Protein composition of sucrose-secreting Synechocystis sp. PCC 6803 cells in liquid culture on day 3 [1-225 of 1354]

Synechocystis sp. PCC 6803 is a unicellular freshwater cyanobacterium widely used as a photosynthetic chassis. The strain here is an engineered line that exports sucrose made from fixed CO2 and was grown as an ordinary liquid culture. Whole cells were lysed by bead beating, and the proteins were quantified with isobaric tags.

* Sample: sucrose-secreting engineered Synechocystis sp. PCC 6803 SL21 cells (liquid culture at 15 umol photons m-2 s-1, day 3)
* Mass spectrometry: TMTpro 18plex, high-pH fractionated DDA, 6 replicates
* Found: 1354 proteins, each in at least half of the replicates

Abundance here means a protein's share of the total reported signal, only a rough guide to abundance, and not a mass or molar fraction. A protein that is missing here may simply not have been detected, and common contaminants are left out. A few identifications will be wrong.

* cpcB (C-phycocyanin beta subunit) [Q54714] — 5.1%
* cpcA (C-phycocyanin alpha subunit) [Q54715] — 2.5%
* groEL1 (Chaperonin GroEL 1) [Q05972] — 2.3%
* tuf (Elongation factor Tu) [P74227] — 2.1%
* apcA (Allophycocyanin alpha chain) [Q01951] — 2.1%
* rplL (Large ribosomal subunit protein bL12) [P23349] — 1.8%
* dnaK2 (Chaperone protein DnaK2) [P22358] — 1.6%
* groEL2 (Chaperonin GroEL 2) [P22034] — 1.5%
* apcB (Allophycocyanin beta chain) [Q01952] — 1.4%
* sll1863 (Sll1863 protein) [P74485] — 1.3%
* glnA (Glutamine synthetase) [P77961] — 1.3%
* psbO (Photosystem II extrinsic protein O) [P10549] — 1.2%
* sll1621 (Peroxiredoxin sll1621) [P73728] — 1.2%
* psaD (Photosystem I reaction center subunit II) [P19569] — 1.1%
* cpcG (Phycobilisome rod-core linker polypeptide CpcG) [P73093] — 1.1%
* cbbL (Ribulose bisphosphate carboxylase large chain) [P54205] — 1.1%
* slr1198 (Rehydrin) [P73348] — 1.1%
* mrgA (Protein MrgA) [P73321] — 0.96%
* atpD (ATP synthase subunit beta) [P26527] — 0.92%
* petE (Plastocyanin) [P21697] — 0.86%
* tktA (Transketolase) [P73282] — 0.85%
* groES (Co-chaperonin GroES) [Q05971] — 0.82%
* hup (DNA-binding protein HU) [P73418] — 0.81%
* psbU (Photosystem II extrinsic protein U) [Q55332] — 0.77%
* psaA (Photosystem I P700 chlorophyll a apoprotein A1) [P29254] — 0.74%
* psaC (Photosystem I iron-sulfur center) [P32422] — 0.72%
* trxA (Thioredoxin) [P52231] — 0.71%
* atpA (ATP synthase subunit alpha) [P27179] — 0.69%
* pnp (Polyribonucleotide nucleotidyltransferase) [P72659] — 0.63%
* tig (Trigger factor) [Q55511] — 0.62%
* petH (Ferredoxin--NADP reductase) [Q55318] — 0.59%
* frr (Ribosome-recycling factor) [P74456] — 0.55%
* slr2094 (D-fructose 1,6-bisphosphatase class 2/sedoheptulose 1,7-bisphosphatase) [P73922] — 0.48%
* tsf (Elongation factor Ts) [P74070] — 0.48%
* fusA (Elongation factor G 1) [P28371] — 0.47%
* apcE (Phycobiliprotein ApcE) [Q55544] — 0.47%
* sps (sucrose-phosphate synthase) [Q55440] — 0.47%
* psaF (Photosystem I reaction center subunit III) [P29256] — 0.44%
* slr1847 (Nucleoid-associated protein slr1847) [P73057] — 0.44%
* apcF (Allophycocyanin subunit beta-18) [P74551] — 0.44%
* cbbS (Ribulose bisphosphate carboxylase small subunit) [P54206] — 0.42%
* eno (Enolase) [P77972] — 0.41%
* rpoC2 (DNA-directed RNA polymerase subunit beta') [P73334] — 0.4%
* psb28 (Photosystem II reaction center Psb28 protein) [Q55356] — 0.4%
* slr1251 (Peptidyl-prolyl cis-trans isomerase slr1251) [P73789] — 0.4%
* cpcC1 (Phycobilisome 32.1 kDa linker polypeptide, phycocyanin-associated, rod 1) [P73203] — 0.39%
* psbV (Photosystem II extrinsic protein V) [Q55013] — 0.39%
* lexA (Transcription regulator LexA) [P73722] — 0.39%
* clpC (ATP-dependent Clp protease regulatory subunit) [Q55662] — 0.38%
* slr1963 (Orange carotenoid-binding protein) [P74102] — 0.38%
* sll1559 (Soluble hydrogenase 42 kD subunit) [P74281] — 0.38%
* ppa (Inorganic pyrophosphatase) [P80507] — 0.36%
* fbaA (Fructose-bisphosphate aldolase class 2) [Q55664] — 0.36%
* rplA (Large ribosomal subunit protein uL1) [P36236] — 0.36%
* atpF (ATP synthase subunit b) [P27181] — 0.36%
* amiC (Negative aliphatic amidase regulator) [P74390] — 0.35%
* hofG (General secretion pathway protein G) [P73704] — 0.35%
* ssr2998 (Ssr2998 protein) [P72798] — 0.34%
* ssr1480 (RNA-binding protein) [P73557] — 0.34%
* tal (Transaldolase) [P72797] — 0.33%
* psbB (Photosystem II CP47 reaction center protein) [P05429] — 0.33%
* cpcD (Phycobilisome 8.9 kDa linker polypeptide, phycocyanin-associated, rod) [P73202] — 0.31%
* rpoB (DNA-directed RNA polymerase subunit beta) [P77965] — 0.31%
* ccmK2 (Carboxysome shell protein CcmK2) [P72761] — 0.31%
* petA (Cytochrome f) [P26287] — 0.31%
* glgC (Glucose-1-phosphate adenylyltransferase) [P52415] — 0.3%
* gap2 (Glyceraldehyde-3-phosphate dehydrogenase 2) [P80505] — 0.3%
* gnd (6-phosphogluconate dehydrogenase, decarboxylating) [P52208] — 0.29%
* acpP (Acyl carrier protein) [P20804] — 0.29%
* sll1130 (Sll1130 protein) [P73488] — 0.29%
* apcD (Allophycocyanin subunit alpha-B) [P72870] — 0.27%
* hemC (Porphobilinogen deaminase) [P73660] — 0.27%
* psaE (Photosystem I reaction center subunit IV) [P12975] — 0.27%
* slr1513 (Membrane-associated protein slr1513) [P73954] — 0.27%
* ilvC (Ketol-acid reductoisomerase (NADP(+))) [P29107] — 0.27%
* slr0729 (Thylakoid-associated protein slr0729) [P72673] — 0.27%
* gpx2 (Hydroperoxy fatty acid reductase Gpx2) [P73824] — 0.26%
* rplI (Large ribosomal subunit protein bL9) [P42352] — 0.26%
* sll1769 (Thylakoid protein sll1769) [P73628] — 0.26%
* cpcC2 (Phycobilisome 32.1 kDa linker polypeptide, phycocyanin-associated, rod 2) [P73204] — 0.25%
* sll1762 (Sll1762 protein) [P73643] — 0.25%
* sll1862 (Sll1862 protein) [P74486] — 0.25%
* sll0822 (Sll0822 protein) [Q55432] — 0.24%
* slr0476 (Slr0476 protein) [Q55171] — 0.24%
* rpsE (Small ribosomal subunit protein uS5) [P73304] — 0.24%
* vipp1 (Membrane-associated protein Vipp1) [Q55707] — 0.23%
* psbD (Photosystem II D2 protein) [P09192] — 0.23%
* prk (Phosphoribulokinase) [P37101] — 0.23%
* lig (DNA ligase) [P73196] — 0.23%
* atpF2 (ATP synthase subunit b') [P27183] — 0.22%
* sll0227 (Probable peptidyl-prolyl cis-trans isomerase sll0227) [P72704] — 0.22%
* sll0982 (Uncharacterized thylakoid-associated protein sll0982) [P73152] — 0.22%
* sll0529 (Sll0529 protein) [Q55517] — 0.22%
* dapL (LL-diaminopimelate aminotransferase) [Q55828] — 0.22%
* rps1A (Small ribosomal subunit protein bS1A) [P73530] — 0.22%
* infB (Translation initiation factor IF-2) [P72689] — 0.22%
* chlI (Magnesium-chelatase subunit ChlI) [P51634] — 0.22%
* sll1106 (Sll1106 protein) [P74720] — 0.21%
* guaB (IMP dehydrogenase subunit) [P73853] — 0.21%
* rpsJ (Small ribosomal subunit protein uS10) [P74226] — 0.21%
* ftsZ (Cell division protein FtsZ) [P73456] — 0.21%
* sll0408 (Putative thylakoid lumen peptidyl-prolyl cis-trans isomerase sll0408) [Q55118] — 0.21%
* ftsH4 (ATP-dependent zinc metalloprotease FtsH 4) [P73437] — 0.21%
* petC2 (Cytochrome b6-f complex iron-sulfur subunit 2) [P26290] — 0.21%
* sll1830 (Sll1830 protein) [P73120] — 0.2%
* petF (Ferredoxin-1) [P27320] — 0.2%
* rpmC (Large ribosomal subunit protein uL29) [P73312] — 0.2%
* prc (Carboxyl-terminal protease) [P73458] — 0.2%
* purH (Bifunctional purine biosynthesis protein PurH) [P74741] — 0.19%
* psbQ (CyanoQ) [P73048] — 0.19%
* pgi (Glucose-6-phosphate isomerase) [P52983] — 0.19%
* rpiA (Ribose-5-phosphate isomerase A) [Q55766] — 0.19%
* rplK (Large ribosomal subunit protein uL11) [P36237] — 0.19%
* rplJ (Large ribosomal subunit protein uL10) [P23350] — 0.19%
* sll0359 (Sll0359 protein) [P74426] — 0.19%
* bfrA (Bacterial ferritin) [P24602] — 0.19%
* sll1663 (Sll1663 protein) [P72807] — 0.19%
* slr0552 (Slr0552 protein) [Q55514] — 0.19%
* grpE (Protein GrpE) [Q59978] — 0.18%
* sat (Sulfate adenylyltransferase) [P74241] — 0.18%
* ssl3364 (Ssl3364 protein) [P73654] — 0.18%
* psbC (Photosystem II CP43 reaction center protein) [P09193] — 0.18%
* futA1 (Iron uptake protein A1) [P72827] — 0.18%
* rpsR (Small ribosomal subunit protein bS18) [P48946] — 0.18%
* rplB (Large ribosomal subunit protein uL2) [P73317] — 0.18%
* psaB (Photosystem I P700 chlorophyll a apoprotein A2) [P29255] — 0.18%
* ccmK1 (Carboxysome shell protein CcmK1) [P72760] — 0.18%
* rplD (Large ribosomal subunit protein uL4) [P73319] — 0.18%
* pepA (Probable cytosol aminopeptidase) [P73971] — 0.17%
* rplE (Large ribosomal subunit protein uL5) [P73308] — 0.17%
* slr0244 (Slr0244 protein) [P72700] — 0.17%
* asd (Aspartate-semialdehyde dehydrogenase) [Q55512] — 0.17%
* slr0483 (Slr0483 protein) [Q55176] — 0.17%
* sll0837 (Sll0837 protein) [P73762] — 0.17%
* rpe (Ribulose-phosphate 3-epimerase) [P74061] — 0.16%
* lpdA (Dihydrolipoyl dehydrogenase) [P72740] — 0.16%
* slr0455 (Slr0455 protein) [P74694] — 0.16%
* ssr1528 (Ssr1528 protein) [P74769] — 0.16%
* sll5034 (Sll5034 protein) [Q6ZEU6] — 0.16%
* ilvD (Dihydroxy-acid dehydratase) [P74689] — 0.16%
* slr0924 (Slr0924 protein) [Q55386] — 0.16%
* nirA (Ferredoxin--nitrite reductase) [Q55366] — 0.16%
* ccmM (Carboxysome assembly protein CcmM) [P72758] — 0.15%
* rpoC1 (DNA-directed RNA polymerase subunit gamma) [P74177] — 0.15%
* ilvE (Probable branched-chain-amino-acid aminotransferase) [P54691] — 0.15%
* htpG (Heat shock protein) [P74702] — 0.15%
* hpf (Ribosome hibernation promotion factor) [P74518] — 0.14%
* rplC (Large ribosomal subunit protein uL3) [P73320] — 0.14%
* adk1 (Adenylate kinase 1) [P73302] — 0.14%
* ssr2857 (Ssr2857 protein) [P73213] — 0.14%
* carB (Carbamoyl phosphate synthase large chain) [Q55756] — 0.14%
* sll1654 (Universal stress protein Sll1654) [P72817] — 0.14%
* slr1600 (Slr1600 protein) [P72985] — 0.14%
* sll1873 (Sll1873 protein) [P74135] — 0.14%
* argG (Argininosuccinate synthase) [P77973] — 0.14%
* aroC (Chorismate synthase) [P23353] — 0.14%
* rpsG (Small ribosomal subunit protein uS7) [P74229] — 0.13%
* rpsP (Small ribosomal subunit protein bS16) [P74410] — 0.13%
* slr0193 (RNA-binding protein) [Q55765] — 0.13%
* rplX (Large ribosomal subunit protein uL24) [P73309] — 0.13%
* cphA (Cyanophycin synthetase) [P73833] — 0.13%
* rpsS (Small ribosomal subunit protein uS19) [P73316] — 0.13%
* glnB (Nitrogen regulatory protein P-II) [Q55247] — 0.13%
* pgk (Phosphoglycerate kinase) [P74421] — 0.13%
* hemE (Uroporphyrinogen decarboxylase) [P54224] — 0.13%
* gltB (Ferredoxin-dependent glutamate synthase 1) [P55037] — 0.13%
* clpB2 (Chaperone protein ClpB 2) [P74361] — 0.13%
* nusA (Transcription termination/antitermination protein NusA) [P72688] — 0.13%
* sll0051 (Sll0051 protein) [Q55162] — 0.13%
* sll1021 (Flotillin family inner membrane protein sll1021) [P72929] — 0.13%
* sll0039 (CheY subfamily) [Q55447] — 0.13%
* ssl0352 (Ssl0352 protein) [P74795] — 0.12%
* slr0695 (Slr0695 protein) [P72967] — 0.12%
* moeB (Molybdopterin biosynthesis MoeB protein) [P74344] — 0.12%
* rpsN (Small ribosomal subunit protein uS14) [P48944] — 0.12%
* slr1161 (Slr1161 protein) [P74236] — 0.12%
* psaL (Photosystem I reaction center subunit XI) [P37277] — 0.12%
* chlP (Geranylgeranyl diphosphate reductase) [Q55087] — 0.12%
* cysM (Cysteine synthase) [P72662] — 0.12%
* acnB (Aconitate hydratase B) [P74582] — 0.11%
* rpsM (Small ribosomal subunit protein uS13) [P73299] — 0.11%
* slr1301 (Slr1301 protein) [P72839] — 0.11%
* ssr1765 (UPF0150 protein ssr1765) [P72913] — 0.11%
* rpoA (DNA-directed RNA polymerase subunit alpha) [P73297] — 0.11%
* sodB (Superoxide dismutase [Fe]) [P77968] — 0.11%
* leuS (Leucine--tRNA ligase) [P73274] — 0.11%
* atpH (ATP synthase subunit delta) [P27180] — 0.11%
* slr0148 (Ferredoxin) [P74447] — 0.11%
* sll1665 (Sll1665 protein) [P72805] — 0.11%
* fusB (Elongation factor G 2) [P74228] — 0.11%
* ndhI (NAD(P)H-quinone oxidoreductase subunit I) [P26525] — 0.11%
* slr0073 (Sensory transduction histidine kinase) [Q55788] — 0.11%
* aspS (Aspartate--tRNA(Asp/Asn) ligase) [P73851] — 0.11%
* ahcY (Adenosylhomocysteinase) [P74008] — 0.11%
* zwf (Glucose-6-phosphate 1-dehydrogenase) [P73411] — 0.11%
* glyS (Glycine--tRNA ligase beta subunit) [Q55690] — 0.11%
* apcC (Phycobilisome 7.8 kDa linker polypeptide, allophycocyanin-associated, core) [Q01950] — 0.1%
* sll0274 (Sll0274 protein) [P74392] — 0.1%
* ilvH (Acetolactate synthase small subunit) [Q55141] — 0.1%
* rps1b (Small ribosomal subunit protein bS1B) [P74142] — 0.1%
* hemL (Glutamate-1-semialdehyde 2,1-aminomutase) [Q55665] — 0.1%
* slr1763 (Slr1763 protein) [P73040] — 0.1%
* slr0923 (Probable small ribosomal subunit protein cS23) [Q55385] — 0.1%
* sll0788 (Sll0788 protein) [Q55943] — 0.1%
* sll0230 (UPF0045 protein sll0230) [P72699] — 0.099%
* sqdB (Sulfolipid biosynthesis protein SqdB) [P73128] — 0.096%
* futA2 (Iron uptake protein A2) [Q55835] — 0.096%
* slr0962 (Slr0962 protein) [P72852] — 0.096%
* efp (Elongation factor P) [Q55119] — 0.096%
* serA (D-3-phosphoglycerate dehydrogenase) [P73821] — 0.095%
* argJ (Arginine biosynthesis bifunctional protein ArgJ) [P74122] — 0.094%
* ssl3044 (Hydrogenase component) [P74283] — 0.094%
* gatB (Aspartyl/glutamyl-tRNA(Asn/Gln) amidotransferase subunit B) [P74215] — 0.094%
* slr0821 (Putative sulfur carrier protein slr0821) [P74060] — 0.093%
* nusG (Transcription termination/antitermination protein NusG) [P36265] — 0.093%
* ssr2061 (Probable glutaredoxin ssr2061) [P73492] — 0.093%
* ndk (Nucleoside diphosphate kinase) [P74494] — 0.093%
* pgm (Phosphoglucomutase) [P74643] — 0.093%
* clpP1 (ATP-dependent Clp protease proteolytic subunit 1) [P54416] — 0.092%
* rplN (Large ribosomal subunit protein uL14) [P73310] — 0.091%
* sll0588 (Sll0588 protein) [Q55862] — 0.091%
* topA (DNA topoisomerase 1) [P73810] — 0.091%
* slr2024 (CheY subfamily) [P73243] — 0.091%
* slr1139 (Thioredoxin-like protein slr1139) [P73263] — 0.09%
* glgP (Alpha-1,4 glucan phosphorylase) [P73546] — 0.09%

Phycobilisome proteins lead the list, with phycocyanin ahead of allophycocyanin, as expected for a cyanobacterium. Chaperonins, elongation factor Tu, photosystem subunits and both Rubisco subunits are also near the top. Sucrose-phosphate synthase, the sucrose-forming enzyme, ranks among the abundant proteins.